Gly-Gly

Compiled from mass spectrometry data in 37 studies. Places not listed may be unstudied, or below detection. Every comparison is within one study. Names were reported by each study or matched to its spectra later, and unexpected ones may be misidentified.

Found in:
gastrocnemius muscle (Mus musculus) [3 studies]
cecal contents (Mus musculus) [3 studies]
liver (Mus musculus) [3 studies]
feces (Homo sapiens) [2 studies]
feces (Mus musculus) [2 studies]
small intestine contents (Mus musculus) [2 studies]
liver (Rattus norvegicus) [2 studies]
whole animal (Caenorhabditis elegans) [1 study]
liver (Homo sapiens) [1 study]
jejunum lumen (Homo sapiens) [1 study]
saliva (Homo sapiens) [1 study]
intestinal lumen (Homo sapiens) [1 study]
stool (Homo sapiens) [1 study]
thyroid (Homo sapiens) [1 study]
A549 cells (Homo sapiens) [1 study]
A549 cells (Homo sapiens with Rickettsia parkeri) [1 study]
blood serum (Homo sapiens) [1 study]
IMR-90 cells (Homo sapiens) [1 study]
pupa (Megachile rotundata) [1 study]
feces (Mus musculus with Bacteroides acidifaciens) [1 study]
feces (Mus musculus with Clostridia) [1 study]
feces (Mus musculus with Escherichia coli) [1 study]
brown adipose tissue (Mus musculus) [1 study]
blood plasma (Mus musculus) [1 study]
cecum (Mus musculus) [1 study]
blood serum (Mus musculus) [1 study]
cecum (Mus musculus with microbial community) [1 study]
cecal contents (Mus musculus with Eggerthella lenta) [1 study]
large intestine contents (Mus musculus) [1 study]
large intestine contents (Mus musculus with Eggerthella lenta) [1 study]
small intestine contents (Mus musculus with Eggerthella lenta) [1 study]
3T3-L1 cells (Mus musculus) [1 study]
skeletal muscle (Oryctolagus cuniculus) [1 study]
cultured cells (Porphyromonas gingivalis) [1 study]
small intestine contents (microbial community with Mus musculus) [1 study]
cecal contents (microbial community with Mus musculus) [1 study]
feces (microbial community with Mus musculus) [1 study]
feces (microbial community with Homo sapiens) [1 study]

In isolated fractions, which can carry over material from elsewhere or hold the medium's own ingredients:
HT-29 cells, culture medium (Homo sapiens) [1 study]
Caco-2 cells, culture medium (Homo sapiens) [1 study]
culture medium (Mus musculus) [1 study]

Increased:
DSS colitis (1.5% DSS for 5 days) vs control [cecal contents of C57BL/6 mice]: 9× (n=5)
exclusive enteral nutrition diet vs omnivore diet [stool of healthy adult volunteers]: 6.8× (n=10)
48 h fasting vs control [gastrocnemius muscle of 4-month-old male C57BL/6J mice]: 2× (n=4)
Lewis lung carcinoma tumor-bearing vs control [gastrocnemius muscle of 4-month-old male C57BL/6J mice]: 1.7× (n=4)
4T1 breast cancer (14 days) vs sham, in wild type [liver of adult female BALB/c mice]: 1.6× (n=5)
red-eye pupae vs prepupae [whole pupae of the alfalfa leafcutting bee Megachile rotundata]: 2.2× (n=20)
fasting for 4 hours vs fed ad libitum [whole Caenorhabditis elegans worms]: 1.9× (n=3)

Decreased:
MDI differentiation day 8 vs undifferentiated [mouse 3T3-L1 cells]: 3.8× (n=3)
fiber-rich vs fiber-free diet, both germ-free [cecal contents of germ-free BALB/c mice]: 2× (n=4)
14SM colonization vs germ-free, both on fiber-free diet [cecal contents of BALB/c mice colonized with a 14-member synthetic human gut microbiota vs cecal contents of germ-free BALB/c mice]: 5.6× (n=4)
14SM colonization vs germ-free, both on fiber-rich diet [cecal contents of BALB/c mice colonized with a 14-member synthetic human gut microbiota vs cecal contents of germ-free BALB/c mice]: 2.4× (n=4)
healthy human fecal microbiota transplantation vs untreated [feces of gnotobiotic C57BL/6 mice colonized with ulcerative colitis patient gut microbiota]: 1.6× (n=9)
melanized pupae vs red-eye pupae [whole pupae of the alfalfa leafcutting bee Megachile rotundata]: 2.7× (n=20)